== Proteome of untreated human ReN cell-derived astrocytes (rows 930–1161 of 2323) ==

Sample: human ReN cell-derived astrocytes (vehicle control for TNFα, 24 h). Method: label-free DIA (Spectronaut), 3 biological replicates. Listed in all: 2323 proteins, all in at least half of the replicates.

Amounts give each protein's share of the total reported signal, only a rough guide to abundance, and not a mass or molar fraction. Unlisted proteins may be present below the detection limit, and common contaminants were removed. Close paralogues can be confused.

cAMP-dependent protein kinase type II-alpha regulatory subunit (PRKAR2A): 39 ppm; Coronin-1C (CORO1C): 39 ppm; 5-hydroxymethyl-dUMP N-hydrolase (DNPH1): 39 ppm; Hydroxymethylglutaryl-CoA lyase, mitochondrial (HMGCL): 39 ppm; MACF1: 39 ppm; SRA stem-loop-interacting RNA-binding protein, mitochondrial (SLIRP): 39 ppm; 26S proteasome regulatory subunit 6A (PSMC3): 39 ppm; Protein FAM162A (FAM162A): 39 ppm; Drebrin-like protein (DBNL): 39 ppm; Serum paraoxonase/arylesterase 2 (PON2): 39 ppm, found in 2 of 3; V-type proton ATPase subunit E 1 (ATP6V1E1): 39 ppm; Glutathione S-transferase kappa 1 (GSTK1): 38 ppm; 3-hydroxyisobutyryl-CoA hydrolase, mitochondrial (HIBCH): 38 ppm.
Aminopeptidase B (RNPEP): 38 ppm; Mitochondrial inner membrane m-AAA protease component AFG3L2 (AFG3L2): 38 ppm; Bis(5'-adenosyl)-triphosphatase ENPP4 (ENPP4): 38 ppm; EH domain-containing protein 2 (EHD2): 38 ppm; Transcription factor A, mitochondrial (TFAM): 38 ppm; Haloacid dehalogenase-like hydrolase domain-containing protein 2 (HDHD2): 38 ppm; PROSC: 38 ppm; Vacuolar protein sorting-associated protein 29 (VPS29): 38 ppm; Syntaxin-12 (STX12): 37 ppm; Interferon-inducible double-stranded RNA-dependent protein kinase activator A (PRKRA): 37 ppm; IST1 homolog (IST1): 37 ppm; Eukaryotic peptide chain release factor GTP-binding subunit ERF3A (GSPT1): 37 ppm; LIM and SH3 domain protein 1 (LASP1): 37 ppm.
U6 snRNA-associated Sm-like protein LSm8 (LSM8): 37 ppm; Polypyrimidine tract-binding protein 2 (PTBP2): 37 ppm; Sodium/potassium-transporting ATPase subunit beta-1 (ATP1B1): 37 ppm; RNA polymerase II-associated protein 1 (RPAP1): 37 ppm, found in 2 of 3; Succinate dehydrogenase [ubiquinone] flavoprotein subunit, mitochondrial (SDHA): 37 ppm; AP-2 complex subunit mu (AP2M1): 37 ppm, found in 2 of 3; Enhancer of rudimentary homolog (ERH): 36 ppm; Eukaryotic translation initiation factor 3 subunit F (EIF3F): 36 ppm; Succinyl-CoA:3-ketoacid coenzyme A transferase 1, mitochondrial (OXCT1): 36 ppm, found in 2 of 3; RNA-binding protein 39 (RBM39): 36 ppm; Fumarate hydratase, mitochondrial (FH): 36 ppm; Importin-7 (IPO7): 36 ppm; Glutathione S-transferase LANCL1 (LANCL1): 36 ppm.
NADH dehydrogenase [ubiquinone] 1 beta subcomplex subunit 4 (NDUFB4): 36 ppm; Glia maturation factor beta (GMFB): 36 ppm; NADH dehydrogenase [ubiquinone] iron-sulfur protein 8, mitochondrial (NDUFS8): 36 ppm; Glycerol-3-phosphate dehydrogenase, mitochondrial (GPD2): 36 ppm; Multifunctional procollagen lysine hydroxylase and glycosyltransferase LH3 (PLOD3): 35 ppm; Mitochondrial adenyl nucleotide antiporter SLC25A24 (SLC25A24): 35 ppm; Chaperone Ric-8A (RIC8A): 35 ppm; Cdc42 effector protein 1 (CDC42EP1): 35 ppm; RNA-binding protein 4 (RBM4): 35 ppm; Dynamin-like GTPase OPA1, mitochondrial (OPA1): 35 ppm; NADH dehydrogenase [ubiquinone] iron-sulfur protein 2, mitochondrial (NDUFS2): 35 ppm; TP53-binding protein 1 (TP53BP1): 35 ppm; Tyrosine-protein phosphatase non-receptor type 11 (PTPN11): 34 ppm.
SLC9A3R1: 34 ppm, found in 2 of 3; ATP-dependent 6-phosphofructokinase, muscle type (PFKM): 34 ppm; C12orf10: 34 ppm; Eukaryotic translation initiation factor 3 subunit L (EIF3L): 34 ppm; General vesicular transport factor p115 (USO1): 34 ppm; Alpha-soluble NSF attachment protein (NAPA): 34 ppm; Serine/threonine-protein phosphatase 2A activator (PTPA): 34 ppm; Kinesin-1 heavy chain (KIF5B): 34 ppm; Thymidylate kinase (DTYMK): 33 ppm, found in 2 of 3; Pyridoxine-5'-phosphate oxidase (PNPO): 33 ppm; Mitochondrial Rho GTPase 1 (RHOT1): 33 ppm; Clathrin light chain B (CLTB): 33 ppm; Disco-interacting protein 2 homolog B (DIP2B): 33 ppm.
Metallothionein-2 (MT2A): 33 ppm; Leukotriene A-4 hydrolase (LTA4H): 33 ppm; U6 snRNA-associated Sm-like protein LSm7 (LSM7): 33 ppm; KARS: 33 ppm; Serine/threonine-protein kinase OSR1 (OXSR1): 33 ppm; Stomatin (STOM): 32 ppm; Nucleolar protein 58 (NOP58): 32 ppm; Ras suppressor protein 1 (RSU1): 32 ppm; Cell division cycle 5-like protein (CDC5L): 32 ppm; Splicing factor U2AF 65 kDa subunit (U2AF2): 32 ppm; Paralemmin-1 (PALM): 32 ppm; Histone deacetylase complex subunit SAP18 (SAP18): 32 ppm; Adenosine 5'-monophosphoramidase HINT2 (HINT2): 32 ppm.
Aminoacyl tRNA synthase complex-interacting multifunctional protein 1 (AIMP1): 32 ppm; Serine/threonine-protein phosphatase PGAM5, mitochondrial (PGAM5): 32 ppm; Transmembrane emp24 domain-containing protein 2 (TMED2): 32 ppm; NADH dehydrogenase [ubiquinone] iron-sulfur protein 7, mitochondrial (NDUFS7): 32 ppm; Insulin-like growth factor-binding protein 2 (IGFBP2): 32 ppm, found in 2 of 3; Microtubule-associated protein 2 (MAP2): 32 ppm; Metaxin-2 (MTX2): 32 ppm; 26S proteasome non-ATPase regulatory subunit 14 (PSMD14): 32 ppm; Sialate O-acetylesterase (SIAE): 31 ppm; Inositol monophosphatase 1 (IMPA1): 31 ppm; Large ribosomal subunit protein eL39 (RPL39/RPL39P5): 31 ppm, found in 2 of 3; Ornithine aminotransferase, mitochondrial (OAT): 31 ppm; Calcineurin B homologous protein 1 (CHP1): 31 ppm.
Enoyl-CoA delta isomerase 2 (ECI2): 31 ppm; Nesprin-1 (SYNE1): 31 ppm; Thioredoxin (TXN): 31 ppm; Proteasomal ubiquitin receptor ADRM1 (ADRM1): 31 ppm; Vesicle-trafficking protein SEC22b (SEC22B): 31 ppm; Nuclear migration protein nudC (NUDC): 31 ppm, found in 2 of 3; Aldehyde dehydrogenase family 3 member A2 (ALDH3A2): 30 ppm; Small nuclear ribonucleoprotein F (SNRPF): 30 ppm; Large ribosomal subunit protein eL28 (RPL28): 30 ppm; Inosine triphosphate pyrophosphatase (ITPA): 30 ppm; Delta-aminolevulinic acid dehydratase (ALAD): 30 ppm; AKAP2: 30 ppm; Isoamyl acetate-hydrolyzing esterase 1 homolog (IAH1): 30 ppm.
Serine/arginine repetitive matrix protein 2 (SRRM2): 30 ppm, found in 2 of 3; Vacuolar protein sorting-associated protein VTA1 homolog (VTA1): 30 ppm; SCRIB: 30 ppm; Actin-binding protein WASF2 (WASF2): 30 ppm, found in 2 of 3; Complex I assembly factor ACAD9, mitochondrial (ACAD9): 30 ppm; Inactive hydroxysteroid dehydrogenase-like protein 1 (HSDL1): 30 ppm; Peptidyl-prolyl cis-trans isomerase-like 1 (PPIL1): 30 ppm; 1-phosphatidylinositol 4,5-bisphosphate phosphodiesterase delta-3 (PLCD3): 30 ppm; Protein transport protein Sec23A (SEC23A): 30 ppm, found in 2 of 3; E3 UFM1-protein ligase 1 (UFL1): 29 ppm; Emerin (EMD): 29 ppm; G-rich sequence factor 1 (GRSF1): 29 ppm; Regulator of microtubule dynamics protein 3 (RMDN3): 29 ppm.
Dolichol-phosphate mannosyltransferase subunit 1 (DPM1): 29 ppm; Small ribosomal subunit protein mS34 (MRPS34): 29 ppm; [Pyruvate dehydrogenase [acetyl-transferring]]-phosphatase 1, mitochondrial (PDP1): 29 ppm; Nucleoprotein TPR (TPR): 29 ppm; von Willebrand factor A domain-containing protein 5A (VWA5A): 29 ppm; Protein AHNAK2 (AHNAK2): 29 ppm, found in 2 of 3; Reticulocalbin-2 (RCN2): 29 ppm, found in 2 of 3; NADH dehydrogenase [ubiquinone] 1 alpha subcomplex subunit 13 (NDUFA13): 29 ppm; Mitochondrial antiviral-signaling protein (MAVS): 29 ppm; Glutathione S-transferase 3, mitochondrial (MGST3): 29 ppm; Tapasin (TAPBP): 29 ppm; 2-hydroxyacyl-CoA lyase 2 (ILVBL): 28 ppm; UDP-N-acetylhexosamine pyrophosphorylase-like protein 1 (UAP1L1): 28 ppm.
Ras-related protein Rab-18 (RAB18): 28 ppm; Neuronal membrane glycoprotein M6-a (GPM6A): 28 ppm, found in 2 of 3; DNA topoisomerase 2-beta (TOP2B): 28 ppm; 28 kDa heat- and acid-stable phosphoprotein (PDAP1): 28 ppm; Poly(U)-binding-splicing factor PUF60 (PUF60): 28 ppm; Ubiquitin-conjugating enzyme E2 L3 (UBE2L3): 28 ppm, found in 2 of 3; RNA-binding protein 25 (RBM25): 28 ppm; Catenin delta-2 (CTNND2): 28 ppm; DNA topoisomerase 1 (TOP1): 28 ppm; Vacuolar protein sorting-associated protein 4B (VPS4B): 28 ppm; Large neutral amino acids transporter small subunit 1 (SLC7A5): 28 ppm; Actin-related protein 2/3 complex subunit 5-like protein (ARPC5L): 28 ppm; NADH dehydrogenase [ubiquinone] 1 alpha subcomplex subunit 10, mitochondrial (NDUFA10): 28 ppm.
Malectin (MLEC): 28 ppm; Palmitoyl-protein thioesterase ABHD10, mitochondrial (ABHD10): 28 ppm; Carnitine O-palmitoyltransferase 1, liver isoform (CPT1A): 28 ppm; Nck-associated protein 1 (NCKAP1): 28 ppm; RRP12-like protein (RRP12): 28 ppm; Heat shock-related 70 kDa protein 2 (HSPA2): 28 ppm, found in 2 of 3; MARS: 28 ppm, found in 2 of 3; Cytoskeleton-associated protein 5 (CKAP5): 28 ppm; NADH dehydrogenase [ubiquinone] 1 subunit C2 (NDUFC2): 27 ppm; Y-box-binding protein 3 (YBX3): 27 ppm, found in 2 of 3; BOS complex subunit NOMO2 (NOMO2): 27 ppm; Structural maintenance of chromosomes protein 1A (SMC1A): 27 ppm; Carboxypeptidase Q (CPQ): 27 ppm.
Microtubule-associated protein RP/EB family member 3 (MAPRE3): 27 ppm, found in 2 of 3; Succinate-semialdehyde dehydrogenase, mitochondrial (ALDH5A1): 27 ppm; LEM domain-containing protein 2 (LEMD2): 27 ppm; V-type proton ATPase 116 kDa subunit a 1 (ATP6V0A1): 27 ppm; Mitochondrial import receptor subunit TOM70 (TOMM70): 27 ppm; Signal recognition particle receptor subunit beta (SRPRB): 27 ppm; S-adenosylmethionine synthase isoform type-2 (MAT2A): 27 ppm; Oxygen-dependent coproporphyrinogen-III oxidase, mitochondrial (CPOX): 27 ppm; Signal recognition particle 9 kDa protein (SRP9): 27 ppm; Ribosomal L1 domain-containing protein 1 (RSL1D1): 27 ppm; Pinin (PNN): 27 ppm, found in 2 of 3; 26S proteasome non-ATPase regulatory subunit 7 (PSMD7): 27 ppm; Neural cell adhesion molecule 1 (NCAM1): 27 ppm, found in 2 of 3.
Phosphoribosyl pyrophosphate synthase-associated protein 2 (PRPSAP2): 27 ppm; Retinol dehydrogenase 13 (RDH13): 27 ppm, found in 2 of 3; U2 snRNP-associated SURP motif-containing protein (U2SURP): 26 ppm; V-type proton ATPase subunit D (ATP6V1D): 26 ppm; Bile salt export pump (ABCB11): 26 ppm, found in 2 of 3; Pre-mRNA-processing factor 19 (PRPF19): 26 ppm; Caveolae-associated protein 1 (CAVIN1): 26 ppm; NADH dehydrogenase [ubiquinone] iron-sulfur protein 5 (NDUFS5): 26 ppm; Flotillin-1 (FLOT1): 26 ppm; Peptidyl-prolyl cis-trans isomerase NIMA-interacting 1 (PIN1): 26 ppm; Hsp90 co-chaperone Cdc37 (CDC37): 26 ppm, found in 2 of 3; U2 small nuclear ribonucleoprotein B'' (SNRPB2): 26 ppm; Dedicator of cytokinesis protein 7 (DOCK7): 26 ppm.
U6 snRNA-associated Sm-like protein LSm6 (LSM6): 26 ppm; NADH-cytochrome b5 reductase 1 (CYB5R1): 25 ppm, found in 2 of 3; NAD kinase 2, mitochondrial (NADK2): 25 ppm; Integrin beta-5 (ITGB5): 25 ppm; Flotillin-2 (FLOT2): 25 ppm, found in 2 of 3; H/ACA ribonucleoprotein complex subunit 1 (GAR1): 25 ppm; H/ACA ribonucleoprotein complex subunit DKC1 (DKC1): 25 ppm; MICAL-like protein 1 (MICALL1): 25 ppm; Proline-, glutamic acid- and leucine-rich protein 1 (PELP1): 25 ppm; Phenylalanine--tRNA ligase alpha subunit (FARSA): 25 ppm; Guanine nucleotide-binding protein subunit alpha-11 (GNA11): 25 ppm; Paraspeckle component 1 (PSPC1): 25 ppm; N-acetylneuraminate-9-phosphate synthase (NANS): 25 ppm.
Cartilage-associated protein (CRTAP): 24 ppm; Coiled-coil domain-containing protein 124 (CCDC124): 24 ppm; Farnesyl pyrophosphate synthase (FDPS): 24 ppm; Bcl-2-associated transcription factor 1 (BCLAF1): 24 ppm, found in 2 of 3; Integrin alpha-3 (ITGA3): 24 ppm; Dihydropteridine reductase (QDPR): 24 ppm; GRB10-interacting GYF protein 2 (GIGYF2): 24 ppm, found in 2 of 3; Heat shock protein 105 kDa (HSPH1): 24 ppm, found in 2 of 3; Apoptotic chromatin condensation inducer in the nucleus (ACIN1): 24 ppm; Kinesin light chain 1 (KLC1): 24 ppm; 3-hydroxyisobutyrate dehydrogenase, mitochondrial (HIBADH): 24 ppm; Microsomal glutathione S-transferase 1 (MGST1): 24 ppm; Exocyst complex component 4 (EXOC4): 24 ppm.
Ubiquitin-like protein NEDD8 (NEDD8): 24 ppm, found in 2 of 3; Inactive tyrosine-protein kinase 7 (PTK7): 24 ppm; Sorting nexin-1 (SNX1): 24 ppm; COP9 signalosome complex subunit 4 (COPS4): 24 ppm; Protein S100-A6 (S100A6): 24 ppm; Omega-amidase NIT2 (NIT2): 23 ppm; Ras GTPase-activating protein-binding protein 2 (G3BP2): 23 ppm, found in 2 of 3; Rho GTPase-activating protein 1 (ARHGAP1): 23 ppm; Phosphoribosylformylglycinamidine synthase (PFAS): 23 ppm; Caspase-3 (CASP3): 23 ppm; FAM213A: 23 ppm; Transformer-2 protein homolog beta (TRA2B): 23 ppm; Polypeptide N-acetylgalactosaminyltransferase 2 (GALNT2): 23 ppm.
Large ribosomal subunit protein uL11m (MRPL11): 23 ppm; Small ribosomal subunit protein eS24 (RPS24): 23 ppm; Ethylmalonyl-CoA decarboxylase (ECHDC1): 23 ppm; GrpE protein homolog 1, mitochondrial (GRPEL1): 23 ppm; Protein RUFY3 (RUFY3): 23 ppm; Serine-threonine kinase receptor-associated protein (STRAP): 23 ppm, found in 2 of 3; CD166 antigen (ALCAM): 23 ppm; Zinc finger Ran-binding domain-containing protein 2 (ZRANB2): 23 ppm; Solute carrier family 53 member 1 (XPR1): 23 ppm; NADH dehydrogenase [ubiquinone] 1 alpha subcomplex subunit 5 (NDUFA5): 23 ppm, found in 2 of 3; ATP-dependent RNA helicase DHX30 (DHX30): 22 ppm.